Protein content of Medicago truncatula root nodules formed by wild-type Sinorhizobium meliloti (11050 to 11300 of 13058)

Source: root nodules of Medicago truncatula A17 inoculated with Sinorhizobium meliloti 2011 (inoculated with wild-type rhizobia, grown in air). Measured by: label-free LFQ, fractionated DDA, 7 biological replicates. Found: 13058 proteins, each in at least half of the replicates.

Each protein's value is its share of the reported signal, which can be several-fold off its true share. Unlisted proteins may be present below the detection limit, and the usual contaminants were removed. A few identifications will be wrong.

id	description	organism	abundance (ppm)
A0A072V322	DCL protein	Medicago truncatula	4.9
G7ISD6	Glyoxysomal processing protease, glyoxysomal-like protein	Medicago truncatula	4.9
MTR_5g057095	Ubiquitin activating enzyme E1	Medicago truncatula	4.9
25482697	Putative transcription factor WD40-like family	Medicago truncatula	4.8
ID:35935443	Transcription regulator,GntR family	Sinorhizobium meliloti	4.8
nadD	Nicotinate-nucleotide adenylyltransferase	Sinorhizobium meliloti	4.8
11436819	Ferrochelatase	Medicago truncatula	4.8
G7J3A0	Putative RNA recognition motif 2, nucleotide-binding alpha-beta plait domain-containing protein	Medicago truncatula	4.8
ID:35967438	hypothetical protein	Sinorhizobium meliloti	4.8
surf1	Putative cytochrome oxidase complex biogenesis factor	Sinorhizobium meliloti	4.8
25490962	Phytol kinase	Medicago truncatula	4.8
ttcA	Putative tRNA 2-thiocytidine biosynthesis protein	Sinorhizobium meliloti	4.8
ID:35916720	Putative oxidoreductase	Sinorhizobium meliloti	4.8
eryB	Putative erythritol phosphate dehydrogenase	Sinorhizobium meliloti	4.8
cycG	Putative diheme cytochrome C-type signal peptide protein	Sinorhizobium meliloti	4.8
A0A072TIM1	CRT (Chloroquine-resistance transporter)-like transporter, putative	Medicago truncatula	4.8
ID:35921995	ABC transporter,periplasmic solute-binding protein	Sinorhizobium meliloti	4.8
MTR_5g007970	2-(3-amino-3-carboxypropyl)histidine synthase subunit 1	Medicago truncatula	4.8
25485227	Putative RNA methyltransferase, nucleic acid-binding, alpha/beta knot methyltransferase	Medicago truncatula	4.8
A0A072V2S1	Kinase AFC1	Medicago truncatula	4.8
ID:35936865	Putative polyols and C6 monosaccharide ABC transporter,periplasmic solute-binding protein	Sinorhizobium meliloti	4.8
25483971	Acylphosphatase	Medicago truncatula	4.8
G7LB90	BZIP family transcription factor	Medicago truncatula	4.8
G7I851	Always EARLY-like protein	Medicago truncatula	4.8
25500747	Mediator of RNA polymerase II transcription subunit 19a	Medicago truncatula	4.8
11415028	Putative ubiquitinyl hydrolase 1	Medicago truncatula	4.8
25487078	Interactor of constitutive active ROPs protein, putative	Medicago truncatula	4.8
MTR_6g033340	Duplicated homeodomain protein, putative	Medicago truncatula	4.8
ID:35916806	ABC transporter,ATP-binding protein	Sinorhizobium meliloti	4.8
ID:35969233	Transcription regulator AsnC family	Sinorhizobium meliloti	4.8
11418749	Glycerol-3-phosphate dehydrogenase	Medicago truncatula	4.8
MTR_4g129920	Cytosolic purine 5-nucleotidase	Medicago truncatula	4.8
MTR_6g033350	Myb DNA-binding domain protein	Medicago truncatula	4.8
G7KE07	DEAD-box ATP-dependent RNA helicase	Medicago truncatula	4.8
25479870	Plant invertase/pectin methylesterase inhibitor	Medicago truncatula	4.8
ligT	Putative 2-5 RNA ligase	Sinorhizobium meliloti	4.8
25497158	Cation diffusion facilitator family transporter	Medicago truncatula	4.8
25485207	FRIGIDA-like protein	Medicago truncatula	4.8
25502223	Putative ribosomal protein S6	Medicago truncatula	4.8
11438137	DNA-binding protein	Medicago truncatula	4.8
ID:35967093	Transcription regulator	Sinorhizobium meliloti	4.8
G7LIM7	Chlorophyllide A oxygenase	Medicago truncatula	4.8
G7LE75	Outer arm dynein light chain 1	Medicago truncatula	4.8
11438942	DnaJ heat shock amino-terminal domain protein	Medicago truncatula	4.8
ID:35918967	hypothetical protein	Sinorhizobium meliloti	4.8
25500385	Core-2/I-branching enzyme	Medicago truncatula	4.8
11420053	ABA-responsive protein	Medicago truncatula	4.8
ID:35966677	hypothetical protein	Sinorhizobium meliloti	4.8
11421127	Putative sulfate-transporting ATPase	Medicago truncatula	4.8
G7JIF8	Nucleotide-diphospho-sugar transferase family protein	Medicago truncatula	4.8
G7J2Z9	Nucleotide/sugar transporter family protein	Medicago truncatula	4.8
ID:35938212	Putative amine ABC transporter,periplasmic solute-binding protein	Sinorhizobium meliloti	4.8
A0A072U4M3	Sulfite exporter TauE/SafE family protein	Medicago truncatula	4.8
A0A072VMK6	Breast carcinoma amplified sequence 3 protein	Medicago truncatula	4.8
MTR_1g061220	Endonuclease/exonuclease/phosphatase family protein	Medicago truncatula	4.8
G7K937	DNA-directed RNA polymerase II	Medicago truncatula	4.7
A0A072U2H0	Cytochrome P450 94A1	Medicago truncatula	4.7
25479573	Putative sugar phosphate transporter domain-containing protein	Medicago truncatula	4.7
11406648	EF hand calcium-binding family protein	Medicago truncatula	4.7
25488151	mTERF protein	Medicago truncatula	4.7
G7LHZ7	Glutathione peroxidase	Medicago truncatula	4.7
G7KHG8	BTB/POZ/MATH-domain protein	Medicago truncatula	4.7
ID:35966092	hypothetical protein	Sinorhizobium meliloti	4.7
11419453	S-acyltransferase	Medicago truncatula	4.7
11446023	Survival motor neuron interacting protein	Medicago truncatula	4.7
A0A072V194	F-box plant protein, putative	Medicago truncatula	4.7
25501492	LAG1 longevity assurance-like protein	Medicago truncatula	4.7
ID:35966512	hypothetical protein	Sinorhizobium meliloti	4.7
ID:35967999	Periplasmic substrate-binding protein	Sinorhizobium meliloti	4.7
25501282	Plant/T23E23-13 protein, putative	Medicago truncatula	4.7
11416426	LRR and NB-ARC domain disease resistance protein	Medicago truncatula	4.7
11417788	Casein kinase I-like protein	Medicago truncatula	4.7
11431637	Potassium outward rectifying channel protein	Medicago truncatula	4.7
25486766	F-box protein	Medicago truncatula	4.7
11414265	Mediator of RNA polymerase II transcription subunit 11	Medicago truncatula	4.7
ispE	4-diphosphocytidyl-2-C-methyl-D- erythritolkinase	Sinorhizobium meliloti	4.7
11407573	Putative 23S rRNA (Guanosine(2251)-2-O)-methyltransferase	Medicago truncatula	4.7
MTR_1g054540	Uncharacterized protein	Medicago truncatula	4.7
11409834	Pentatricopeptide (PPR) repeat protein	Medicago truncatula	4.7
LYK3	LysM domain receptor-like kinase 3	Medicago truncatula	4.7
11427529	Glycoside hydrolase family 1 protein	Medicago truncatula	4.7
hrcA	putative heat-inducible transcription repressor protein	Sinorhizobium meliloti	4.7
MTR_1g097850	Choline/ethanolamine kinase	Medicago truncatula	4.7
ID:35968578	Sterol desaturase family protein	Sinorhizobium meliloti	4.7
ID:35934690	Putative L-2-hydroxyglutarate dehydrogenase	Sinorhizobium meliloti	4.7
G7JKB2	Always EARLY-like protein	Medicago truncatula	4.7
A0A072VBC3	OPT family oligopeptide transporter	Medicago truncatula	4.7
11410159	Receptor-like kinase plant	Medicago truncatula	4.7
MTR_7g112710	Transmembrane protein, putative	Medicago truncatula	4.7
25499754	Pumilio-family RNA-binding repeatprotein	Medicago truncatula	4.7
ID:35966700	Hypothetical protein	Sinorhizobium meliloti	4.7
25501973	Transferring glycosyl group transferase	Medicago truncatula	4.7
11411531	Plant/MHM17-10 protein, putative	Medicago truncatula	4.7
25482359	Cyclic nucleotide-gated ion channel-like protein	Medicago truncatula	4.7
25499608	Pectinesterase	Medicago truncatula	4.7
25482002	DUF1639 family protein	Medicago truncatula	4.7
ID:35934381	conserved protein of unknown function	Sinorhizobium meliloti	4.7
ID:35935641	Putative oxidoreductase	Sinorhizobium meliloti	4.7
ID:35968211	Putative class II aldolase/adducin family protein	Sinorhizobium meliloti	4.7
A0A072V4E1	Lysine ketoglutarate reductase trans-splicing-like protein	Medicago truncatula	4.7
A0A072VID5	GTP-binding protein TypA/BipA	Medicago truncatula	4.7
ID:35969030	Putative transcription regulator	Sinorhizobium meliloti	4.7
25488534	LRR and NB-ARC domain disease resistance protein	Medicago truncatula	4.7
11405510	Phosphoinositide phospholipase C	Medicago truncatula	4.7
MTR_1g069420	Sad1/UNC-like carboxy-terminal protein	Medicago truncatula	4.7
modC	Putative molybdenum transport ATP-binding ABC transporter	Sinorhizobium meliloti	4.7
soxG	Putative sarcosine oxidase gamma subunit	Sinorhizobium meliloti	4.7
G7ILF4	S1/P1 nuclease family protein	Medicago truncatula	4.7
ID:35967510	Putative 3-ketoacyl-CoA thiolase	Sinorhizobium meliloti	4.7
11414785	LMBR1 integral membrane-like protein	Medicago truncatula	4.7
coaE	Dephospho-CoA kinase	Sinorhizobium meliloti	4.7
A0A072VKL1	Putative transcription factor MYC/MYB	Medicago truncatula	4.7
11408517	Carboxypeptidase	Medicago truncatula	4.7
MTR_4g088545	Putative mitochondrial carrier domain-containing protein	Medicago truncatula	4.7
G7K2E3	Putative 5-nucleotidase	Medicago truncatula	4.6
11440646	DNA repair and recombination protein	Medicago truncatula	4.6
G7IGS9	Cleavage stimulation factor 50 kDa subunit	Medicago truncatula	4.6
ID:35965985	hypothetical protein	Sinorhizobium meliloti	4.6
B7FJV8	Uncharacterized protein	Medicago truncatula	4.6
25492433	Enoyl-(Acyl carrier) reductase	Medicago truncatula	4.6
ID:35916832	Hypothetical protein	Sinorhizobium meliloti	4.6
MTR_2g105190	Multidrug resistance-associated protein ABC domain protein	Medicago truncatula	4.6
A0A072UMI1	Cyanogenic beta-glucosidase, putative	Medicago truncatula	4.6
ID:35969210	Transcription regulator LysR family	Sinorhizobium meliloti	4.6
UKP	Transmembrane protein, putative	Medicago truncatula	4.6
11426040	4-coumarate:CoA ligase-like protein	Medicago truncatula	4.6
ID:35968724	putative transmembrane protein	Sinorhizobium meliloti	4.6
25491036	GTP-binding protein EngB, putative	Medicago truncatula	4.6
G7LF67	O-glycosyl hydrolase family 17 protein	Medicago truncatula	4.6
ID:35965992	Transcriptional regulatory protein	Sinorhizobium meliloti	4.6
ID:35968068	Putative acetyltransferase	Sinorhizobium meliloti	4.6
25493486	Glycosyltransferases	Medicago truncatula	4.6
11433228	Putative aminoacyltransferase, E1 ubiquitin-activating enzyme	Medicago truncatula	4.6
25492140	CDP-diacylglycerol-glycerol-3-phosphate 3-phosphatidyltransferase	Medicago truncatula	4.6
G7LD19	Amino-terminal domain micro-spherule protein	Medicago truncatula	4.6
11446346	E2F transcription factor	Medicago truncatula	4.6
MTR_3g035940	LRR and NB-ARC domain disease resistance protein	Medicago truncatula	4.6
25493460	Caffeoyl-CoA 3-O-methyltransferase	Medicago truncatula	4.6
25488138	Flowering-promoting factor-like protein	Medicago truncatula	4.6
25481003	Cell division cycle-like protein	Medicago truncatula	4.6
11437159	Cytochrome P450 family protein	Medicago truncatula	4.6
ID:35921445	Transcriptional regulator,ROK family	Sinorhizobium meliloti	4.6
A0A072U434	Carbohydrate-binding X8 domain protein	Medicago truncatula	4.6
folK	Probable 7, 8-dihydro-6-hydroxymethylpterin-pyrophosphokinaseprotein	Sinorhizobium meliloti	4.6
MTR_3g085650	Cyclin-dependent kinase	Medicago truncatula	4.6
ID:35967631	MFS-type transport protein	Sinorhizobium meliloti	4.6
11410822	Putative xenobiotic-transporting ATPase	Medicago truncatula	4.6
A0A072U1I2	RNA recognition motif	Medicago truncatula	4.6
MTR_2g460760	Cytosol aminopeptidase family protein	Medicago truncatula	4.6
A0A072V396	Putative carboxypeptidase A2	Medicago truncatula	4.6
MTR_5g013150	Polycomb group protein embryonic flower	Medicago truncatula	4.6
caiD	Carnitinyl-CoA dehydratase	Sinorhizobium meliloti	4.6
G7LFG0	C-4 methylsterol oxidase	Medicago truncatula	4.6
exoF1	Periplasmic protein involved in polysaccharide export	Sinorhizobium meliloti	4.6
25497575	Feronia receptor-like kinase	Medicago truncatula	4.6
11433179	Peptide/nitrate transporter	Medicago truncatula	4.6
11422552	Putative amino acid transporter, transmembrane domain-containing protein	Medicago truncatula	4.6
11432926	Putative adenylate kinase	Medicago truncatula	4.6
G7KXD3	Peptide transporter	Medicago truncatula	4.6
11405373	Putative nucleotide-binding alpha-beta plait domain-containing protein	Medicago truncatula	4.6
G7L0H2	Hsp20/alpha crystallin family protein	Medicago truncatula	4.6
A0A072V087	Zinc metalloproteinase-like protein, putative	Medicago truncatula	4.6
G7JHX1	At4g15545-like C-terminal domain-containing protein	Medicago truncatula	4.6
25487336	VQ motif protein	Medicago truncatula	4.6
11431564	Polygalacturonase/glycoside hydrolase family protein	Medicago truncatula	4.6
MTR_4g112890	Uncharacterized protein	Medicago truncatula	4.6
11414847	Pectin lyase superfamily protein	Medicago truncatula	4.6
25500106	Mannosyltransferase	Medicago truncatula	4.6
hipO2	Putative hippurate hydrolase	Sinorhizobium meliloti	4.6
LecRK7	L-type lectin-domain receptor kinase IV.2-like protein	Medicago truncatula	4.6
25490177	Brassinazole-resistant 1 protein	Medicago truncatula	4.6
11429763	Putative non-specific serine/threonine protein kinase	Medicago truncatula	4.6
ID:35973064	Hypothetical protein	Sinorhizobium meliloti	4.6
glcD	putative glycolate oxidase subunit	Sinorhizobium meliloti	4.6
G7JUC5	Putative magnesium protoporphyrin IX methyltransferase	Medicago truncatula	4.6
11442119	Putative Gnk2-like domain-containing protein	Medicago truncatula	4.6
sqdC	Epimerase	Sinorhizobium meliloti	4.6
A0A072TSX5	Carboxy-terminal region remorin	Medicago truncatula	4.5
A0A072U2M8	Casein kinase I-like protein	Medicago truncatula	4.5
A0A072U0R9	Mannan endo-1,4-beta-mannosidase	Medicago truncatula	4.5
11409558	Vacuolar cation/proton exchanger	Medicago truncatula	4.5
11410675	Protein transport protein sec16	Medicago truncatula	4.5
11438294	Four ACT domain ACT domain protein which protein	Medicago truncatula	4.5
MTR_2g073560	Cysteine-rich RLK (Receptor-like kinase) protein	Medicago truncatula	4.5
11419379	Pmr5/Cas1p GDSL/SGNH-like acyl-esterase family protein	Medicago truncatula	4.5
G7JFI4	Autophagy-related protein	Medicago truncatula	4.5
25480363	Stress responsive A/B barrel domain protein	Medicago truncatula	4.5
11427481	Dynamin-like protein 1E	Medicago truncatula	4.5
25486026	GDSL-like lipase/acylhydrolase	Medicago truncatula	4.5
11410697	Putative sugar phosphate transporter domain-containing protein	Medicago truncatula	4.5
A0A072VMY4	Histone-lysine N-methyltransferase	Medicago truncatula	4.5
ID:35966203	hypothetical protein	Sinorhizobium meliloti	4.5
11422176	Protein SDA1	Medicago truncatula	4.5
ID:35973262	Oxidoreductase	Sinorhizobium meliloti	4.5
atpF	ATP synthase CF0 B subunit	Medicago truncatula	4.5
11416997	2,3-diketo-5-methylthio-1-phosphopentane phosphatase	Medicago truncatula	4.5
11431941	Glycosyltransferase	Medicago truncatula	4.5
MTR_2g041100	Nodule-specific Glycine Rich Peptide	Medicago truncatula	4.5
G7LHC0	Bromo-adjacent-like (BAH) domain protein	Medicago truncatula	4.5
11431692	Nodule Cysteine-Rich (NCR) secreted peptide	Medicago truncatula	4.5
25488365	Cyclic nucleotide-gated ion channel-like protein	Medicago truncatula	4.5
25502083	PPR containing plant-like protein	Medicago truncatula	4.5
MTR_4g126270	Receptor-like Serine/Threonine-kinase ALE2-like protein, putative	Medicago truncatula	4.5
A0A072UYN9	Tyrosine kinase family protein	Medicago truncatula	4.5
ID:35973424	Hypothetical protein	Sinorhizobium meliloti	4.5
ID:35936245	Putative response regulator	Sinorhizobium meliloti	4.5
MTR_0126s0080	BZIP family transcription factor	Medicago truncatula	4.5
25482391	LRR receptor-like kinase	Medicago truncatula	4.5
11416941	Transmembrane 45B-like protein	Medicago truncatula	4.5
ID:35965325	putative transmembrane protein	Sinorhizobium meliloti	4.5
G7IJR9	Plant/F7F23-4 protein	Medicago truncatula	4.5
11421272	Putative UDP-glucuronate 4-epimerase	Medicago truncatula	4.5
G7IJA1	2-oxoglutarate (2OG) and Fe(II)-dependent oxygenase superfamily protein	Medicago truncatula	4.5
G7IVK6	Phenylcoumaran benzylic ether reductase-like protein	Medicago truncatula	4.5
25495360	SPIRAL protein, putative	Medicago truncatula	4.5
25496311	Plant organelle RNA recognition domain protein	Medicago truncatula	4.5
MTR_8g089180	Putative UDP-arabinose 4-epimerase	Medicago truncatula	4.5
25483883	Putative transcription factor MYB family	Medicago truncatula	4.5
A0A072UP47	ERD (Early-responsive to dehydration stress) family protein	Medicago truncatula	4.5
G7JIF6	Methyltransferase type 11	Medicago truncatula	4.5
matP	Malonate TRAP-type transporter,periplasmic solute-binding component	Sinorhizobium meliloti	4.5
11409450	BEL1-related homeotic protein	Medicago truncatula	4.5
11409451	LysM-domain receptor-like kinase	Medicago truncatula	4.5
A0A072UAN3	Putative citrate transporter-like domain-containing protein	Medicago truncatula	4.5
cbbP	Putative phosphoribulokinase	Sinorhizobium meliloti	4.5
G7J6T5	3-oxoacyl-[acyl-carrier] synthase-like protein	Medicago truncatula	4.5
11427367	Putative peptidylprolyl isomerase	Medicago truncatula	4.5
ID:35965817	Putative esterase/lipase	Sinorhizobium meliloti	4.5
11439545	Spermidine hydroxycinnamoyl transferase	Medicago truncatula	4.5
G7KUB8	Putative major facilitator, sugar transporter, major facilitator superfamily	Medicago truncatula	4.4
A0A072VCX1	GTP-binding protein Obg/CgtA protein	Medicago truncatula	4.4
ID:35966006	Putative amino-acid ABC transporter,ATP-binding protein	Sinorhizobium meliloti	4.4
MTR_4g067140	Transmembrane protein, putative	Medicago truncatula	4.4
A0A072UGK4	Snf1-related kinase interactor 1, putative	Medicago truncatula	4.4
25501921	MFS transporter	Medicago truncatula	4.4
25488505	LRR receptor-like kinase family protein	Medicago truncatula	4.4
rpoC2	RNA polymerase beta subunit	Medicago truncatula	4.4
G7ITS6	BZIP family transcription factor	Medicago truncatula	4.4
25480541	Cytochrome P450 family protein	Medicago truncatula	4.4
ID:35935857	hypothetical protein,possibly membrane-anchored	Sinorhizobium meliloti	4.4
ID:35937272	Putative C4-dicarboxylate transporter periplasmic solute-binding protein precursor	Sinorhizobium meliloti	4.4
25484664	Kinesin motor domain protein	Medicago truncatula	4.4
A0A072UBK1	Protein DETOXIFICATION	Medicago truncatula	4.4
25481926	Hexosyltransferase	Medicago truncatula	4.4
11423413	Putative sugar phosphate transporter domain-containing protein	Medicago truncatula	4.4
ID:35967338	Putative zinc-binding dehydrogenase	Sinorhizobium meliloti	4.4
D27	Beta-carotene isomerase D27, chloroplastic	Medicago truncatula	4.4
11421806	Group IIA intron splicing facilitator CRS1	Medicago truncatula	4.4
25489835	Mini-chromosome maintenance complex-binding protein	Medicago truncatula	4.4
ccmA	Putative heme exporter A (cytochrome C-type biogenesis ATP-binding protein) ABC transporter	Sinorhizobium meliloti	4.4
11435320	WNK kinase	Medicago truncatula	4.4